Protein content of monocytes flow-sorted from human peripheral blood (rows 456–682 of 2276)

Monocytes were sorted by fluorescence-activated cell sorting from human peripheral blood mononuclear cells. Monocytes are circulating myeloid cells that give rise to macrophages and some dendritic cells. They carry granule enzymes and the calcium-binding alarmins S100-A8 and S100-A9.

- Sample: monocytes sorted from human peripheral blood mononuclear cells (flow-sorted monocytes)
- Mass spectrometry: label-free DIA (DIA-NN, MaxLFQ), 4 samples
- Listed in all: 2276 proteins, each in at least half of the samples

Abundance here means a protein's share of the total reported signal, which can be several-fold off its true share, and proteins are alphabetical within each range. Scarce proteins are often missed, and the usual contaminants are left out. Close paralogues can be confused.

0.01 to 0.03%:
gene	accession	name
ACADM	P11310	Medium-chain specific acyl-CoA dehydrogenase, mitochondrial
ACAT1	P24752	Acetyl-CoA acetyltransferase, mitochondrial
ACTR1A	P61163	Alpha-centractin
ADA2	Q9NZK5	Adenosine deaminase 2
ADISSP	Q9GZN8	Adipose-secreted signaling protein
AGFG1	P52594	Arf-GAP domain and FG repeat-containing protein 1
AHCY	P23526	Adenosylhomocysteinase
AKR1B1	P15121	Aldo-keto reductase family 1 member B1
ALDH9A1	P49189	4-trimethylaminobutyraldehyde dehydrogenase
ANP32E	Q9BTT0	Acidic leucine-rich nuclear phosphoprotein 32 family member E
ANPEP	P15144	Aminopeptidase N
APMAP	Q9HDC9	Adipocyte plasma membrane-associated protein
APRT	P07741	Adenine phosphoribosyltransferase
ARAP1	Q96P48	Arf-GAP with Rho-GAP domain, ANK repeat and PH domain-containing protein 1
ARCN1	P48444	Coatomer subunit delta
ARF5	P84085	ADP-ribosylation factor 5
ARHGEF1	Q92888	Rho guanine nucleotide exchange factor 1
ARL6IP5	O75915	PRA1 family protein 3
ASAH1	Q13510	Acid ceramidase
ATG3	Q9NT62	Ubiquitin-like-conjugating enzyme ATG3
ATP1A1	P05023	Sodium/potassium-transporting ATPase subunit alpha-1
ATP2A2	P16615	Sarcoplasmic/endoplasmic reticulum calcium ATPase 2
ATP5PB	P24539	ATP synthase peripheral stalk subunit b, mitochondrial
ATP6V0D1	P61421	V-type proton ATPase subunit d 1
BCAP31	P51572	B-cell receptor-associated protein 31
BIN2	Q9UBW5	Bridging integrator 2
BSG	P35613	Basigin
BUB3	O43684	Mitotic checkpoint protein BUB3
C1QBP	Q07021	Complement component 1 Q subcomponent-binding protein, mitochondrial
CAB39	Q9Y376	Calcium-binding protein 39
CACYBP	Q9HB71	Calcyclin-binding protein
CASP1	P29466	Caspase-1
CBR1	P16152	Carbonyl reductase [NADPH] 1
CBX3	Q13185	Chromobox protein homolog 3
CCT2	P78371	T-complex protein 1 subunit beta
CCT3	P49368	T-complex protein 1 subunit gamma
CCT6A	P40227	T-complex protein 1 subunit zeta
CD36	P16671	Platelet glycoprotein 4
CD44	P16070	CD44 antigen
CDK6	Q00534	Cyclin-dependent kinase 6
CES1P1	Q9UKY3	Putative inactive carboxylesterase 4
COLGALT1	Q8NBJ5	Procollagen galactosyltransferase 1
COPA	P53621	Coatomer subunit alpha
COPB2	P35606	Coatomer subunit beta'
CORO1C	Q9ULV4	Coronin-1C
CPT1A	P50416	Carnitine O-palmitoyltransferase 1, liver isoform
CSK	P41240	Tyrosine-protein kinase CSK
DAD1	P61803	Dolichyl-diphosphooligosaccharide--protein glycosyltransferase subunit DAD1
DECR1	Q16698	2,4-dienoyl-CoA reductase [(3E)-enoyl-CoA-producing], mitochondrial
DEK	P35659	Protein DEK
DIAPH1	O60610	Protein diaphanous homolog 1
DLD	P09622	Dihydrolipoyl dehydrogenase, mitochondrial
DNAJC8	O75937	DnaJ homolog subfamily C member 8
DPP7	Q9UHL4	Dipeptidyl peptidase 2
DPYD	Q12882	Dihydropyrimidine dehydrogenase [NADP(+)]
DYNC1H1	Q14204	Cytoplasmic dynein 1 heavy chain 1
DYNC1I2	Q13409	Cytoplasmic dynein 1 intermediate chain 2
DYNC1LI1	Q9Y6G9	Cytoplasmic dynein 1 light intermediate chain 1
ECH1	Q13011	Delta(3,5)-Delta(2,4)-dienoyl-CoA isomerase, mitochondrial
EEF1B2	P24534	Elongation factor 1-beta
EIF3B	P55884	Eukaryotic translation initiation factor 3 subunit B
EIF3I	Q13347	Eukaryotic translation initiation factor 3 subunit I
EIF3J	O75822	Eukaryotic translation initiation factor 3 subunit J
EIF4A3	P38919	Eukaryotic initiation factor 4A-III
EIF4H	Q15056	Eukaryotic translation initiation factor 4H
ELAVL1	Q15717	ELAV-like protein 1
EPRS1	P07814	Bifunctional glutamate/proline--tRNA ligase
ERLIN1	O75477	Erlin-1
ERO1A	Q96HE7	ERO1-like protein alpha
ETFB	P38117	Electron transfer flavoprotein subunit beta
F13A1	P00488	Coagulation factor XIII A chain
FABP5	Q01469	Fatty acid-binding protein 5
FARSA	Q9Y285	Phenylalanine--tRNA ligase alpha subunit
FBP1	P09467	Fructose-1,6-bisphosphatase 1
FDPS	P14324	Farnesyl pyrophosphate synthase
FKBP3	Q00688	Peptidyl-prolyl cis-trans isomerase FKBP3
FKBP5	Q13451	Peptidyl-prolyl cis-trans isomerase FKBP5
FLII	Q13045	Protein flightless-1 homolog
GAA	P10253	Lysosomal alpha-glucosidase
GATD3	P0DPI2	Glutamine amidotransferase-like class 1 domain-containing protein 3, mitochondrial
GGH	Q92820	Gamma-glutamyl hydrolase
GIMAP1	Q8WWP7	GTPase IMAP family member 1
GNAI3	P08754	Guanine nucleotide-binding protein G(i) subunit alpha-3
GNS	P15586	N-acetylglucosamine-6-sulfatase
GOLGA3	Q08378	Golgin subfamily A member 3
HDAC1	Q13547	Histone deacetylase 1
HEBP1	Q9NRV9	Heme-binding protein 1
HK1	P19367	Hexokinase-1
HLA-DRB1	P01911	HLA class II histocompatibility antigen, DRB1 beta chain
HMGN2	P05204	Non-histone chromosomal protein HMG-17
HNRNPAB	Q99729	Heterogeneous nuclear ribonucleoprotein A/B
HNRNPF	P52597	Heterogeneous nuclear ribonucleoprotein F
HNRNPH3	P31942	Heterogeneous nuclear ribonucleoprotein H3
HNRNPR	O43390	Heterogeneous nuclear ribonucleoprotein R
HNRNPUL2	Q1KMD3	Heterogeneous nuclear ribonucleoprotein U-like protein 2
HP1BP3	Q5SSJ5	Heterochromatin protein 1-binding protein 3
HPRT1	P00492	Hypoxanthine-guanine phosphoribosyltransferase
HSD17B4	P51659	Peroxisomal multifunctional enzyme type 2
HSDL2	Q6YN16	Hydroxysteroid dehydrogenase-like protein 2
HSPE1	P61604	10 kDa heat shock protein, mitochondrial
HYOU1	Q9Y4L1	Hypoxia up-regulated protein 1
IL16	Q14005	Pro-interleukin-16
ILF3	Q12906	Interleukin enhancer-binding factor 3
IMMT	Q16891	MICOS complex subunit MIC60
IMPDH2	P12268	Inosine-5'-monophosphate dehydrogenase 2
IQGAP2	Q13576	Ras GTPase-activating-like protein IQGAP2
ITGAL	P20701	Integrin alpha-L
ITGAX	P20702	Integrin alpha-X
LAMTOR1	Q6IAA8	Ragulator complex protein LAMTOR1
LCP2	Q13094	Lymphocyte cytosolic protein 2
LMAN2	Q12907	Vesicular integral-membrane protein VIP36
LMNB2	Q03252	Lamin-B2
LRPPRC	P42704	Leucine-rich PPR motif-containing protein, mitochondrial
LRRC59	Q96AG4	Leucine-rich repeat-containing protein 59
LYPLA1	O75608	Acyl-protein thioesterase 1
MACF1	Q9UPN3	Microtubule-actin cross-linking factor 1, isoforms 1/2/3/4/5
MAGOH/MAGOHB	P61326	Protein mago nashi homolog
MAP2K1	Q02750	Dual specificity mitogen-activated protein kinase kinase 1
MAPK1	P28482	Mitogen-activated protein kinase 1
MAPRE1	Q15691	Microtubule-associated protein RP/EB family member 1
MATR3	P43243	Matrin-3
MBOAT7	Q96N66	Membrane-bound acylglycerophosphatidylinositol O-acyltransferase MBOAT7
ME2	P23368	NAD-dependent malic enzyme, mitochondrial
MTDH	Q86UE4	Protein LYRIC
MTPN	P58546	Myotrophin
MX1	P20591	Interferon-induced GTP-binding protein Mx1
MYDGF	Q969H8	Myeloid-derived growth factor
MYO1G	B0I1T2	Unconventional myosin-Ig
NACA	E9PAV3	Nascent polypeptide-associated complex subunit alpha, muscle-specific form
NAGA	P17050	Alpha-N-acetylgalactosaminidase
NAPA	P54920	Alpha-soluble NSF attachment protein
NDUFS1	P28331	NADH-ubiquinone oxidoreductase 75 kDa subunit, mitochondrial
NNT	Q13423	NAD(P) transhydrogenase, mitochondrial
NOL10	Q9BSC4	Nucleolar protein 10
NONO	Q15233	Non-POU domain-containing octamer-binding protein
NUCKS1	Q9H1E3	Nuclear ubiquitous casein and cyclin-dependent kinase substrate 1
NUDC	Q9Y266	Nuclear migration protein nudC
OGFR	Q9NZT2	Opioid growth factor receptor
OSTF1	Q92882	Osteoclast-stimulating factor 1
OTUB1	Q96FW1	Ubiquitin thioesterase OTUB1
PADI4	Q9UM07	Protein-arginine deiminase type-4
PAFAH1B1	P43034	Platelet-activating factor acetylhydrolase IB subunit beta
PAFAH1B3	Q15102	Platelet-activating factor acetylhydrolase IB subunit alpha1
PAK2	Q13177	Serine/threonine-protein kinase PAK 2
PDCD4	Q53EL6	Programmed cell death protein 4
PECAM1	P16284	Platelet endothelial cell adhesion molecule
PFKL	P17858	ATP-dependent 6-phosphofructokinase, liver type
PLBD2	Q8NHP8	Putative phospholipase B-like 2
PPA2	Q9H2U2	Inorganic pyrophosphatase 2, mitochondrial
PPP1CA	P62136	Serine/threonine-protein phosphatase PP1-alpha catalytic subunit
PPP2R1A	P30153	Serine/threonine-protein phosphatase 2A 65 kDa regulatory subunit A alpha isoform
PRDX6	P30041	Peroxiredoxin-6
PRKAR1A	P10644	cAMP-dependent protein kinase type I-alpha regulatory subunit
PRKCD	Q05655	Protein kinase C delta type
PRKCSH	P14314	Glucosidase 2 subunit beta
PRKDC	P78527	DNA-dependent protein kinase catalytic subunit
PSMA3	P25788	Proteasome subunit alpha type-3
PSMA5	P28066	Proteasome subunit alpha type-5
PSMB10	P40306	Proteasome subunit beta type-10
PSMB6	P28072	Proteasome subunit beta type-6
PSMC2	P35998	26S proteasome regulatory subunit 7
PSMD13	Q9UNM6	26S proteasome non-ATPase regulatory subunit 13
PSMD2	Q13200	26S proteasome non-ATPase regulatory subunit 2
PSMD4	P55036	26S proteasome non-ATPase regulatory subunit 4
PTPA	Q15257	Serine/threonine-protein phosphatase 2A activator
PYM1	Q9BRP8	Partner of Y14 and mago
RAB10	P61026	Ras-related protein Rab-10
RAB2A	P61019	Ras-related protein Rab-2A
RAB3D	O95716	Ras-related protein Rab-3D
RAP2B	P61225	Ras-related protein Rap-2b
RBM3	P98179	RNA-binding protein 3
RCSD1	Q6JBY9	CapZ-interacting protein
RPL10	P27635	Large ribosomal subunit protein uL16
RPL14	P50914	Large ribosomal subunit protein eL14
RPL26	P61254	Large ribosomal subunit protein uL24
RPL27A	P46776	Large ribosomal subunit protein uL15
RPS15A	P62244	Small ribosomal subunit protein uS8
RPS20	P60866	Small ribosomal subunit protein uS10
RPS27	P42677	Small ribosomal subunit protein eS27
RPS5	P46782	Small ribosomal subunit protein uS7
RRBP1	Q9P2E9	Ribosome-binding protein 1
SARNP	P82979	SAP domain-containing ribonucleoprotein
SBF1	O95248	Myotubularin-related protein 5
SDHA	P31040	Succinate dehydrogenase [ubiquinone] flavoprotein subunit, mitochondrial
SEC22B	O75396	Vesicle-trafficking protein SEC22b
SEC61A1	P61619	Protein transport protein Sec61 subunit alpha isoform 1
SEC61B	P60468	Protein transport protein Sec61 subunit beta
SEPTIN7	Q16181	Septin-7
SERPINB2	P05120	Plasminogen activator inhibitor 2
SF3B3	Q15393	Splicing factor 3B subunit 3
SH3BGRL	O75368	Adapter SH3BGRL
SHMT2	P34897	Serine hydroxymethyltransferase, mitochondrial
SIGLEC9	Q9Y336	Sialic acid-binding Ig-like lectin 9
SIPA1	Q96FS4	Signal-induced proliferation-associated protein 1
SIRPA	P78324	Tyrosine-protein phosphatase non-receptor type substrate 1
SKAP2	O75563	Src kinase-associated phosphoprotein 2
SLC25A24	Q6NUK1	Mitochondrial adenyl nucleotide antiporter SLC25A24
SNRNP200	O75643	U5 small nuclear ribonucleoprotein 200 kDa helicase
SNRPA	P09012	U1 small nuclear ribonucleoprotein A
SNRPD3	P62318	Small nuclear ribonucleoprotein Sm D3
SPN	P16150	Leukosialin
SRI	P30626	Sorcin
SRSF7	Q16629	Serine/arginine-rich splicing factor 7
SSB	P05455	Lupus La protein
SSBP1	Q04837	Single-stranded DNA-binding protein, mitochondrial
STING1	Q86WV6	Stimulator of interferon genes protein
STK10	O94804	Serine/threonine-protein kinase 10
STXBP2	Q15833	Syntaxin-binding protein 2
SULT1A1	P50225	Sulfotransferase 1A1
SYNGR2	O43760	Synaptogyrin-2
TARDBP	Q13148	TAR DNA-binding protein 43
TMED10	P49755	Transmembrane emp24 domain-containing protein 10
TMEM109	Q9BVC6	Voltage-gated monoatomic cation channel TMEM109
TPD52L2	O43399	Tumor protein D54
TRA2B	P62995	Transformer-2 protein homolog beta
UBE2I	P63279	SUMO-conjugating enzyme UBC9
UBE2L3	P68036	Ubiquitin-conjugating enzyme E2 L3
UBE2N	P61088	Ubiquitin-conjugating enzyme E2 N
UGGT1	Q9NYU2	UDP-glucose:glycoprotein glucosyltransferase 1
UGP2	Q16851	UTP--glucose-1-phosphate uridylyltransferase
UQCRC1	P31930	Cytochrome b-c1 complex subunit 1, mitochondrial
VAPA	Q9P0L0	Vesicle-associated membrane protein-associated protein A
VDAC1	P21796	Non-selective voltage-gated ion channel VDAC1
VPS26A	O75436	Vacuolar protein sorting-associated protein 26A
WARS1	P23381	Tryptophan--tRNA ligase, cytoplasmic
XRCC5	P13010	X-ray repair cross-complementing protein 5
YARS1	P54577	Tyrosine--tRNA ligase, cytoplasmic